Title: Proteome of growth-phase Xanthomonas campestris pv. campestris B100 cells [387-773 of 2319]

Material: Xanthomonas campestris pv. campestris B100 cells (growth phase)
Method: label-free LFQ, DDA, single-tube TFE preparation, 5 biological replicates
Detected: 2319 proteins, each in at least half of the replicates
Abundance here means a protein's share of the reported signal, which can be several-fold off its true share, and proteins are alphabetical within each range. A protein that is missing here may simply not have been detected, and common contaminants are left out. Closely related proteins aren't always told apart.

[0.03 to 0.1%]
XCCB100_0006 (Exported peptidase/protease); XCCB100_0110; XCCB100_0135 (DGQHR domain-containing protein); XCCB100_0158; XCCB100_0170; XCCB100_0179 (GYF domain-containing protein); XCCB100_0190 (Exported protein); XCCB100_0193 (ParA family partition protein); XCCB100_0194 (Phosphoglycerate mutase family enzyme); XCCB100_0200 (Uncharacterized protein); XCCB100_0201; XCCB100_0215; XCCB100_0217 (Membrane-anchored conserved protein); XCCB100_0224; XCCB100_0233; XCCB100_0277 (Extracellular nuclease); XCCB100_0294 (Zinc-containing alcohol dehydrogenase superfamily protein); XCCB100_0295 (Oxidoreductase); XCCB100_0332; XCCB100_0446.
XCCB100_0472; XCCB100_0494; XCCB100_0667; XCCB100_0686 (DUF481 domain-containing protein); XCCB100_0690; XCCB100_0703; XCCB100_0746; XCCB100_0810 (S-(hydroxymethyl)glutathione dehydrogenase); XCCB100_0812; XCCB100_0842; XCCB100_0866; XCCB100_0891; XCCB100_0902; XCCB100_0912; XCCB100_0934 (YicC family protein); XCCB100_0948; XCCB100_0953; XCCB100_0955; XCCB100_0956 (Fimbrial assembly membrane protein); XCCB100_0985 (Exported protein).
XCCB100_1022; XCCB100_1023 (Fumarylacetoacetate hydrolase family protein); XCCB100_1061 (Helicase/UvrB N-terminal domain-containing protein); XCCB100_1063 (DNA-binding protein H-NS-like C-terminal domain-containing protein); XCCB100_1081; XCCB100_1094; XCCB100_1102; XCCB100_1127 (TonB-dependent outer membrane receptor); XCCB100_1172; XCCB100_1228; XCCB100_1229 (Type IV pilus response regulator PilG); XCCB100_1289 (HSP33 family chaperone); XCCB100_1292 (CBS domain-containing protein); XCCB100_1365; XCCB100_1372 (Secreted protein); XCCB100_1394; XCCB100_1415; XCCB100_1416 (OsmC-like protein); XCCB100_1422; XCCB100_1475.
XCCB100_1545; XCCB100_1559 (Membrane protein); XCCB100_1609; XCCB100_1614; XCCB100_1631; XCCB100_1634; XCCB100_1658; XCCB100_1680; XCCB100_1683 (Membrane protein); XCCB100_1709; XCCB100_1721; XCCB100_1722; XCCB100_1786; XCCB100_1791 (Aminotransferase); XCCB100_1797; XCCB100_1812 (histidine kinase); XCCB100_1843 (PhoH-like protein); XCCB100_1887 (Sensor protein); XCCB100_1962; XCCB100_1977 (Protein carrying glycosyl hydrolase motifs).
XCCB100_1981 (Carbon-nitrogen hyrolase family protein); XCCB100_2000 (Methyl-accepting chemotaxis protein, probable); XCCB100_2040; XCCB100_2041; XCCB100_2043 (Carbohydrate uptake ABC transporter ATP-binding protein); XCCB100_2093; XCCB100_2106; XCCB100_2129; XCCB100_2132; XCCB100_2141; XCCB100_2142; XCCB100_2146; XCCB100_2270; XCCB100_2287; XCCB100_2294 (Secreted protein); XCCB100_2308 (Nitrite reductase [NAD(P)H] small subunit); XCCB100_2309; XCCB100_2319 (Stress-induced protein); XCCB100_2320 (Uncharacterized protein); XCCB100_2380.
XCCB100_2497; XCCB100_2537; XCCB100_2543; XCCB100_2546; XCCB100_2562; XCCB100_2569 (Pit accessory protein); XCCB100_2669; XCCB100_2670; XCCB100_2686; XCCB100_2687; XCCB100_2693; XCCB100_2696; XCCB100_2704 (Carbonic anhydrase); XCCB100_2748 (Acetylhydrolase); XCCB100_2762; XCCB100_2771 (Glutathione peroxidase); XCCB100_2778 (Secreted protein); XCCB100_2800; XCCB100_2861 (Transcriptional regulator, LysR family); XCCB100_2865 (NADPH-dependent FMN reductase / NADPH:quinone oxidoreductase).
XCCB100_2884 (Ferredoxin--NADP reductase); XCCB100_2913; XCCB100_2939; XCCB100_2957 (TonB-dependent outer membrane receptor); XCCB100_3019; XCCB100_3029; XCCB100_3031 (Membrane protein); XCCB100_3037; XCCB100_3043; XCCB100_3145; XCCB100_3158 (DUF1428 domain-containing protein); XCCB100_3180; XCCB100_3189; XCCB100_3267 (Uncharacterized oxidoreductase YghA); XCCB100_3280 (site-specific DNA-methyltransferase (adenine-specific)); XCCB100_3289 (Aminopeptidase); XCCB100_3293 (Protein HflC); XCCB100_3294 (Protein HflK); XCCB100_3295 (Two-component system response regulator, PilH family); XCCB100_3299 (Bacterioferritin).
XCCB100_3313; XCCB100_3342; XCCB100_3358; XCCB100_3405 (Phosphoglycerate mutase); XCCB100_3408; XCCB100_3474; XCCB100_3477; XCCB100_3500; XCCB100_3515; XCCB100_3579; XCCB100_3589; XCCB100_3614 (Uncharacterized protein); XCCB100_3626; XCCB100_3627; XCCB100_3699 (Thiol:disulfide interchange protein); XCCB100_3707 (ATPase AAA-type core domain-containing protein); XCCB100_3715 (Secreted protein); XCCB100_3716; XCCB100_3740; XCCB100_3743.
XCCB100_3748; XCCB100_3759; XCCB100_3778 (Uncharacterized protein); XCCB100_3797; XCCB100_3813; XCCB100_3827 (L-sorbosone dehydrogenase); XCCB100_3859 (Membrane protein); XCCB100_3869 (Manganese-containing catalase); XCCB100_3929; XCCB100_3936; XCCB100_3986 (Peptidoglycan binding protein); XCCB100_3999; XCCB100_4019; XCCB100_4021 (Bifunctional protein PutA); XCCB100_4025; XCCB100_4034 (Probable chromosome-partitioning protein ParB); XCCB100_4041; XCCB100_4048 (Oxidoreductase); XCCB100_4055; XCCB100_4087 (Protease DO).
XCCB100_4110 (CsbD-like domain-containing protein); XCCB100_4141; XCCB100_4177 (Ribonucleoside-diphosphate reductase subunit beta); XCCB100_4213; XCCB100_4227 (4-oxalomesaconate hydratase); XCCB100_4278 (Cellobionic acid phosphorylase); XCCB100_4290; XCCB100_4340; XCCB100_4346; XCCB100_4371 (glucose-6-phosphate 1-epimerase); XCCB100_4389 (Peptidoglycan-binding protein); XCCB100_4408; XCCB100_4443 (TonB-dependent outer membrane receptor); XCCB100_4466.

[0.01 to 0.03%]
XCCB100_0024; XCCB100_0028 (Exported peptidase); XCCB100_0031; XCCB100_0038 (Exported protein); XCCB100_0041 (Exported protein); XCCB100_0103 (Modulator of DNA gyrase); XCCB100_0148; XCCB100_0149; XCCB100_0169; XCCB100_0211; XCCB100_0225; XCCB100_0232 (Exported protein); XCCB100_0241 (NDP-sugar or hydroxysteroid dehydrogenase / epimerase); XCCB100_0244; XCCB100_0261 (diguanylate cyclase); XCCB100_0276 (Exported or membrane-anchored cytochrome); XCCB100_0286; XCCB100_0325; XCCB100_0339; XCCB100_0408 (SnoaL-like domain-containing protein); XCCB100_0443; XCCB100_0444; XCCB100_0490 (Outer membrane protein); XCCB100_0496 (Exported protein); XCCB100_0499; XCCB100_0512 (Two-component system response regulator); XCCB100_0526; XCCB100_0646.
XCCB100_0666 (AIM24 family protein); XCCB100_0694 (Exported protease/peptidase); XCCB100_0709; XCCB100_0716; XCCB100_0739; XCCB100_0757; XCCB100_0766 (Class I SAM-dependent methyltransferase); XCCB100_0786; XCCB100_0798; XCCB100_0799 (Exported cytochrome C); XCCB100_0801; XCCB100_0855 (Zinc finger CHCC-type domain-containing protein); XCCB100_0867; XCCB100_0873; XCCB100_0884 (Two-component system response regulator); XCCB100_0919; XCCB100_0933; XCCB100_0959 (MoxR-like ATPase); XCCB100_1030 (Autotransporter carboxylic ester hydrolase); XCCB100_1041 (Uncharacterized protein); XCCB100_1076; XCCB100_1088; XCCB100_1100; XCCB100_1153 (ATP-binding component of a metal import ABC transporter); XCCB100_1198 (Uncharacterized protein); XCCB100_1230 (Type IV pilus response regulator PilH); XCCB100_1234; XCCB100_1235 (Chemotaxis-related protein).
XCCB100_1251; XCCB100_1284; XCCB100_1302 (L-serine dehydratase); XCCB100_1304 (Secreted protein); XCCB100_1355; XCCB100_1371; XCCB100_1388; XCCB100_1392; XCCB100_1407 (Tfp pilus assembly protein ATPase); XCCB100_1425 (Octaprenyl diphosphate synthase); XCCB100_1436 (Xanthine dehydrogenase molybdenum binding subunit); XCCB100_1443 (Phospholipase accessory protein); XCCB100_1446 (Carbon starvation protein A); XCCB100_1449 (Secreted protein); XCCB100_1463; XCCB100_1526; XCCB100_1536 (peptidylprolyl isomerase); XCCB100_1591; XCCB100_1595 (Dienelactone hydrolase); XCCB100_1622; XCCB100_1623; XCCB100_1637; XCCB100_1641; XCCB100_1642; XCCB100_1647; XCCB100_1679; XCCB100_1688 (Exported protein); XCCB100_1699 (Alpha-glucosidase).
XCCB100_1708; XCCB100_1713; XCCB100_1714; XCCB100_1718; XCCB100_1781; XCCB100_1785; XCCB100_1799; XCCB100_1802; XCCB100_1830 (Membrane fusion protein); XCCB100_1850; XCCB100_1883 (Polyhydroxyalkanoate synthesis repressor PhaR); XCCB100_1909; XCCB100_1944 (Alpha-amino acid ester hydrolase); XCCB100_1973 (Secreted protein); XCCB100_1983 (Membrane protein); XCCB100_1989; XCCB100_1995; XCCB100_1998; XCCB100_2087; XCCB100_2112; XCCB100_2118; XCCB100_2128; XCCB100_2181 (TonB-dependent outer membrane receptor); XCCB100_2255 (histidine kinase); XCCB100_2271 (DNA translocase FtsK); XCCB100_2285 (Ancillary SecYEG translocon subunit); XCCB100_2361 (histidine kinase); XCCB100_2381 (Secreted protein).
XCCB100_2463 (Integrase); XCCB100_2474 (aldehyde dehydrogenase (NAD(+))); XCCB100_2505; XCCB100_2507; XCCB100_2542; XCCB100_2548 (CRM domain-containing protein); XCCB100_2564; XCCB100_2654 (Secreted protein); XCCB100_2665 (Transcriptional regulator, LysR family); XCCB100_2690; XCCB100_2692; XCCB100_2726; XCCB100_2803; XCCB100_2804; XCCB100_2906; XCCB100_2907 (Secreted protein); XCCB100_2933; XCCB100_2946 (Secreted protein); XCCB100_2972 (Endoribonuclease L-PSP); XCCB100_2980 (DUF2383 domain-containing protein); XCCB100_3018 (Probable S-methyl-5'-thioinosine phosphorylase); XCCB100_3032 (Signal peptidase I); XCCB100_3033; XCCB100_3126 (VWFA domain-containing protein); XCCB100_3132; XCCB100_3134; XCCB100_3147; XCCB100_3163 (histidine kinase).
XCCB100_3218; XCCB100_3225 (Peptidyl dipeptidase); XCCB100_3229; XCCB100_3264 (Sugar hydrolase); XCCB100_3296; XCCB100_3306 (Alpha-2-macroglobulin); XCCB100_3319 (DUF3892 domain-containing protein); XCCB100_3334 (Tfp pilus assembly protein, probable); XCCB100_3355 (Slp family outer membrane protein); XCCB100_3399; XCCB100_3401 (SPOR domain-containing protein); XCCB100_3419 (Zinc-type alcohol dehydrogenase-like protein); XCCB100_3439; XCCB100_3480 (Secreted protein); XCCB100_3542; XCCB100_3557; XCCB100_3569 (LemA family protein); XCCB100_3571 (Secreted protein); XCCB100_3613 (Quinone oxidoreductase); XCCB100_3616; XCCB100_3630; XCCB100_3658; XCCB100_3685 (Type II secretory pathway component); XCCB100_3693 (Type II secretion system core protein G); XCCB100_3725 (Electron transfer flavoprotein-ubiquinone oxidoreductase); XCCB100_3746; XCCB100_3749; XCCB100_3752.
XCCB100_3756; XCCB100_3776 (Lactoylglutathione lyase); XCCB100_3777 (Secreted protein); XCCB100_3790; XCCB100_3943 (Protease IV); XCCB100_3959 (Thioredoxin); XCCB100_3969 (Peptidase); XCCB100_3996 (Uncharacterized protein); XCCB100_4003 (GatB/YqeY domain-containing protein); XCCB100_4031; XCCB100_4043; XCCB100_4063 (Uncharacterized protein); XCCB100_4121 (SnoaL-like domain-containing protein); XCCB100_4149 (Exported protein); XCCB100_4171 (2-dehydropantoate 2-reductase); XCCB100_4185; XCCB100_4195 (ATPase AAA-type core domain-containing protein); XCCB100_4236 (Membrane protein); XCCB100_4269 (Short chain dehydrogenase); XCCB100_4287 (Exported protein); XCCB100_4298 (Conserved putative secreted protein); XCCB100_4319 (Secreted protein); XCCB100_4347 (Acid phosphatase); XCCB100_4432 (Outer membrane lipoprotein); XCCB100_4452 (Uncharacterized protein).